**Ankhd1 (Ankyrin repeat and KH domain containing 1), Mus musculus**

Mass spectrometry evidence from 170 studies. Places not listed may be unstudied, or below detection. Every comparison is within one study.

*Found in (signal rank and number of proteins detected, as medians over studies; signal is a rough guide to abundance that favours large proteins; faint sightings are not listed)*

  lineage-negative bone marrow cells	#410 of 4000 (1 study)
  ML-1 cells	#790 of 7000 (1 study)
  activated B cells	#910 of 7800 (2 studies, 680 to 1200)
  T cells	#1100 of 6100 (1 study)
  AML12 cells	#920 of 3700 (1 study)
  kidney tubules	#1300 of 6100 (2 studies, 1200 to 1400)
  B cells	#1400 of 6800 (2 studies, 530 to 2200)
  preCFU-E bone marrow progenitors	#1200 of 4400 (1 study)
  MH22a cells	#1500 of 6300 (1 study)
  preMegE bone marrow progenitors	#1300 of 4200 (1 study)
  induced regulatory T cells	#1300 of 3800 (1 study)
  pancreas	#1500 of 5300 (2 studies, 930 to 2100)
  liver sinusoidal endothelial cells	#1700 of 6500 (1 study)
  somites	#1900 of 7500 (1 study)
  blood progenitor cells	#2000 of 8300 (1 study)
  Th17 cells	#1700 of 6000 (1 study)
  spleen B cells	#1800 of 5900 (2 studies, 1500 to 2000)
  embryonic stem cells	#1700 of 5000 (12 studies, middle half 1200 to 2300)
  bone marrow inflammatory monocytes	#2000 of 6700 (1 study)
  spermatogonia	#1600 of 4600 (1 study)
  iKras PDAC cells	#1700 of 5100 (1 study)
  CD8+ T cells	#2100 of 6900 (6 studies, 1200 to 4300)
  pluripotent stem cells	#2100 of 7000 (1 study)
  posterior presomitic mesoderm	#2200 of 7400 (1 study)
  pancreatic cancer cells	#2200 of 7100 (1 study)
  anterior presomitic mesoderm	#2300 of 7500 (1 study)
  mIMCD-3 cells	#1900 of 4700 (1 study)
  lymph node T cells	#2300 of 7000 (1 study)
  cytotoxic T cells	#2200 of 6300 (4 studies, 1600 to 2900)
  kidney glomerulus	#2700 of 8800 (1 study)
  thymus	#2600 of 8000 (1 study)
  thoracic aorta	#2600 of 7900 (1 study)
  bone marrow-derived macrophages	#2300 of 6100 (5 studies, 1800 to 3800)
  mast cells	#2400 of 6600 (1 study)
  AML cells	#2200 of 5600 (1 study)
  CGR8 cells	#2400 of 6000 (1 study)
  glomeruli	#3000 of 9700 (1 study)
  testis	#2500 of 6600 (4 studies, 1600 to 4100)
  Th2 cells	#2600 of 7200 (2 studies)
  Ba/F3 cells	#2300 of 5300 (2 studies, 1800 to 2800)
  head	#2400 of 5800 (1 study)
  CD4+ T cells	#2700 of 7100 (6 studies, 910 to 4000)
  pancreatic epithelial cells	#2300 of 5400 (1 study)
  pancreatic islets	#2800 of 7000 (2 studies, 2400 to 3100)
  retinal progenitor cells	#2300 of 4700 (1 study)
  embryo	#2600 of 5700 (1 study)
  liver endothelial cells	#2200 of 4100 (1 study)
  BV-2 cells	#3000 of 7100 (2 studies, 2200 to 3700)
  bone marrow monocytes	#2300 of 4100 (1 study)
  embryonic fibroblasts	#3000 of 6900 (6 studies, 2100 to 4300)
  midbrain	#2600 of 5100 (1 study)
  N9 microglia	#2900 of 6300 (1 study)
  kidney	#3300 of 8200 (3 studies, 2200 to 5400)
  spinal cord neural stem cells	#2700 of 5400 (1 study)
  neocortex	#2700 of 5100 (1 study)
  intestinal crypts	#2400 of 4100 (1 study)
  podocytes	#3300 of 7400 (1 study)
  liver	#3100 of 6400 (18 studies, middle half 2200 to 4300)
  B16 cells	#2900 of 5600 (1 study)
  heart	#3000 of 5900 (5 studies, 2000 to 4600)
  LLC cells	#2900 of 5500 (1 study)
  hepatoma cells	#3700 of 8600 (1 study)
  NIH-3T3 cells	#3400 of 6800 (1 study)
  Pfa1 cells	#2700 of 4100 (1 study)
  peritoneal macrophages	#3500 of 6800 (1 study)
  gastruloids	#3000 of 5000 (1 study)
  IMG microglial cells	#3800 of 8100 (1 study)
  spinal cord stem cell cultures	#3000 of 4900 (1 study)
  brain	#3900 of 8300 (3 studies, 3500 to 5400)
  Hoxb8-derived macrophages	#2800 of 4300 (1 study)
  cortical astrocytes	#3400 of 6500 (1 study)
  glomerulus	#3700 of 7400 (2 studies, 3400 to 4000)
  peritoneal exudate cells	#2900 of 4700 (1 study)
  microglia	#3400 of 6100 (2 studies, 2200 to 4500)
  striatum	#3500 of 6500 (2 studies, 2400 to 4500)
  primary neurons	#4100 of 9200 (1 study)
  cortical cultures	#2900 of 4200 (1 study)
  skeletal muscle	#3000 of 4600 (1 study)
  cortical cultures (Mus musculus with Human alphaherpesvirus 1)	#2800 of 4100 (1 study)
  C2C12 cells	#3800 of 7200 (1 study)
  peritoneal mast cells	#3100 of 4700 (1 study)
  cortex	#2900 of 4200 (1 study)
  hematopoietic progenitor cells	#3700 of 6600 (1 study)
  cardiomyocytes	#3400 of 5500 (1 study)
  forebrain	#4000 of 7600 (1 study)
  fibroblasts	#4100 of 7900 (1 study)
  marginal zone B cells	#3300 of 4900 (1 study)
  splenic marginal zone B cells	#3300 of 4900 (1 study)
  LM3 cells	#3600 of 5800 (1 study)
  Hoxb8 progenitor cells	#3300 of 4800 (1 study)
  lung	#4000 of 7000 (5 studies, 3100 to 4300)
  splenic red pulp macrophages	#3800 of 6400 (1 study)
  cortical neurons	#4400 of 8600 (1 study)
  spleen	#4200 of 7500 (5 studies, 1100 to 4500)
  MIN6 cells	#4500 of 8300 (1 study)
  small intestine	#3600 of 5200 (1 study)
  hippocampus	#4300 of 7500 (4 studies, 2700 to 4600)
  bone marrow	#4400 of 7600 (2 studies, 3700 to 5100)
  distal colon	#3900 of 6000 (1 study)
  hepatocytes	#4300 of 7100 (2 studies, 3400 to 5100)
  proximal colon	#4000 of 5900 (1 study)
  mini-oocytes	#4000 of 6000 (1 study)
  ileum	#4100 of 6100 (1 study)
  cultured microglia	#4400 of 7000 (1 study)
  cerebellum	#4200 of 6300 (2 studies, 4100 to 4300)
  astrocytes	#4200 of 6100 (1 study)
  large intestine	#4600 of 7300 (1 study)
  cerebral cortex	#4800 of 7200 (3 studies, 4000 to 5000)
  stomach	#5100 of 7700 (3 studies, 4300 to 5200)
  intestine	#5100 of 7600 (3 studies, 2400 to 5200)
  colon	#5200 of 7500 (1 study)
  hippocampal neurons	#5500 of 8000 (1 study)

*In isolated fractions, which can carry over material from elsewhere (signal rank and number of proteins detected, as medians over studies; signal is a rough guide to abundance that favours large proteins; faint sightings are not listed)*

  iKras PDAC cells, RNA-bound proteins (OOPS interface)	#320 of 2200 (1 study)
  embryonic stem cells, nucleus	#1200 of 4200 (1 study)

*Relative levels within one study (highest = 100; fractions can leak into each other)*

  BV-2 cells 100, cultured microglia 50, microglia 47

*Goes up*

  LPS + IL-4 stimulation vs naive — primary B cells from mouse lymph nodes, activated in culture — 2.2× (n=3)
  activated vs naive — primary B cells from mouse lymph nodes — 1.9× (n=3)
  LPS and IL-4 (24 h) vs naive — CD19+ B cells sorted from lymph nodes of adult C57BL/6 mice — 1.7× (n=3)
  anti-CD40 + IL-4 (40 h) vs naive — B cells purified from lymph nodes of adult C57BL/6 mice — 1.7× (n=3)
  anti-IgM (40 h) vs naive — B cells purified from lymph nodes of adult C57BL/6 mice — 1.8× (n=3)
  anti-IgM + anti-CD40 (40 h) vs naive — B cells purified from lymph nodes of adult C57BL/6 mice — 1.9× (n=3)
  anti-IgM + anti-CD40 + IL-4 (40 h) vs naive — B cells purified from lymph nodes of adult C57BL/6 mice — 1.7× (n=3)
  anti-IgM + IL-4 (40 h) vs naive — B cells purified from lymph nodes of adult C57BL/6 mice — 1.6× (n=3)
  medium from Atg7 knockout adipocytes vs medium from wild type adipocytes, both on high-fat diet — medium conditioned for 24 h by gonadal white adipose tissue adipocytes from high-fat-diet-fed mice — 1.7× (n=4)
  ethanol vs untreated, in wild-type cells — mouse kidney medullary (KM) cells — 2.2× (n=3)
  4F mini-oocytes (day 21) vs in vivo fully grown oocytes — oocyte-like cells (mini-oocytes) induced in culture from mouse embryonic stem cells vs fully grown oocytes collected from ovaries of mice — 1.7× (n=3)
  Ube2h conditional knockout vs wild type — sorted blood reticulocytes of mice — 1.9× (n=3)
  Ypel5 conditional knockout vs wild type — sorted blood reticulocytes of mice — 1.6× (n=3)
  Ube2h conditional knockout (Vav1-Cre) vs wild type — sorted blood reticulocytes of mice — 2.4× (n=3)
  Maea conditional knockout (Vav1-Cre) vs wild type — sorted blood reticulocytes of mice — 3× (n=2)

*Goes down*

  epiblast-like stem cells (72 h) vs 2iL ground state — mouse E14Tg2a embryonic stem cells — 1.6× (n=3)
  day 4 neutrophils vs day 0 progenitors, control cells — neutrophils differentiated from mouse Hoxb8 cells for 4 days vs mouse Hoxb8 cell-derived progenitors, before differentiation — 1.7× (n=3)

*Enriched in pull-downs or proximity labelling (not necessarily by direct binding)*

  RLTPR-OST pull-down vs untagged wild-type control, pervanadate for 2 min — Strep-Tactin pull-downs from expanded primary mouse CD4+ T cells — 84× (n=3)
  RLTPR Q575E-OST pull-down vs untagged wild-type control, pervanadate for 2 min — Strep-Tactin pull-downs from expanded primary mouse CD4+ T cells — 28× (n=3)
  RLTPR-OST pull-down vs untagged wild-type control, pervanadate for 5 min — Strep-Tactin pull-downs from expanded primary mouse CD4+ T cells — 25× (n=3)
  anti-GR pull-down vs IgG pull-down, in wild-type cells — anti-GR ChIP pull-downs from mouse embryonic fibroblasts — quantified only in wild-type GR (n=3)
  BirA*-TRIP6 proximity labelling vs BirA* alone — streptavidin pull-downs of biotinylated proteins from mouse im-PSC-C2 pancreatic fibroblasts — 3.7× (n=3)
  TurboID-TTP pull-down vs TurboID alone, both after LPS for 4 h — streptavidin pull-downs of biotinylated proteins from mouse RAW264.7 macrophage cells expressing TurboID — 2× (n=3)

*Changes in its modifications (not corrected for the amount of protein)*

  S105 phosphorylation (E9PUR0): 5 min of epiblast-like cell induction vs untreated — mouse embryonic stem cells (E14TG2a) differentiated towards epiblast-like cells — 21× lower (n=4)
  S105 phosphorylation (E9PUR0): 30 min of epiblast-like cell induction vs untreated — mouse embryonic stem cells (E14TG2a) differentiated towards epiblast-like cells — 23× lower (n=4)
  S105 phosphorylation (E9PUR0): 6 h of epiblast-like cell induction vs untreated — mouse embryonic stem cells (E14TG2a) differentiated towards epiblast-like cells — 30× lower (n=4)
  S105 phosphorylation (E9PUR0): 24 h of epiblast-like cell induction vs untreated — mouse embryonic stem cells (E14TG2a) differentiated towards epiblast-like cells — 16× lower (n=4)
  S105 phosphorylation (E9PUR0): 72 h of epiblast-like cell induction vs untreated — mouse embryonic stem cells (E14TG2a) differentiated towards epiblast-like cells — 32× lower (n=4)
  S1554 phosphorylation (E9PUR0): HBSS starvation (1 h) vs fed DMEM, in ULK1-re-expressing cells — ULK1/ULK2 double knockout mouse embryonic fibroblasts — 1.8× higher (n=5)
  S1592 phosphorylation (E9Q1M6): pilocarpine-induced status epilepticus vs mock treatment, both 4 h after, diazepam given to both — hippocampus of adult male C57BL/6N mice — 1.4× lower (n=4)
  S1612 phosphorylation (E9PUR0): MEK inhibitor vs DMSO — mouse Ba/F3 pro-B cells expressing JAK2 V617F — 1.7× higher (n=4)
  S1668 phosphorylation (UID10598): 0.1 Gy X-rays vs unirradiated, 24 h after irradiation — mouse IB10 embryonic stem cells — 1.9× lower (n=6)
  S1669 phosphorylation (E9PUR0): HBSS starvation (1 h) vs fed DMEM, in ULK1-re-expressing cells — ULK1/ULK2 double knockout mouse embryonic fibroblasts — 1.6× lower (n=5)
  S1669 phosphorylation (E9PUR0): 4OHT induction of cRAF-ErT2 (2 h) vs non-induced, both with DMSO — Erk1-knockout, Erk2-null mouse embryonic stem cells expressing analogue-sensitive Erk2 Q103A and inducible cRAF-ErT2 — 1.3× higher (n=3)
  S1678 phosphorylation (E9PUR0): chronic insulin vs untreated, both insulin-stimulated — mouse 3T3-L1 adipocytes differentiated in culture — 1.8× lower (n=4)
  S1678 phosphorylation (E9PUR0): JAK2 V617F vs wild-type JAK2, both untreated — mouse Ba/F3 pro-B cells expressing JAK2 — 1.8× lower (n=4)
  S1678 phosphorylation (E9PUR0): ruxolitinib and EPO vs EPO alone, wild-type JAK2 — mouse Ba/F3 pro-B cells expressing JAK2 — 2× lower (n=4)
  S1678 phosphorylation (E9Q1M6): quizartinib (24 h) vs untreated — mouse Ba/F3 cells expressing FLT3-ITD with the insertion in the juxtamembrane domain — 2.3× lower (n=4)
  S1678 phosphorylation (E9PUR0): 72 h of epiblast-like cell induction vs untreated — mouse embryonic stem cells (E14TG2a) differentiated towards epiblast-like cells — 2.1× lower (n=4)
  S97 phosphorylation (E9PUR0): 72 h of epiblast-like cell induction vs untreated — mouse embryonic stem cells (E14TG2a) differentiated towards epiblast-like cells — 2.4× lower (n=4)
  S99 phosphorylation (E9PUR0): 72 h of epiblast-like cell induction vs untreated — mouse embryonic stem cells (E14TG2a) differentiated towards epiblast-like cells — 2.9× lower (n=4)
  T2320 phosphorylation (E9Q1M6): etoposide (0.5 µM, 4 h) vs untreated — mouse embryonic stem cells grown in SILAC medium — 8× lower (n=2)
  T90 phosphorylation (E9PUR0): ruxolitinib and EPO vs EPO alone, wild-type JAK2 — mouse Ba/F3 pro-B cells expressing JAK2 — 1.7× higher (n=4)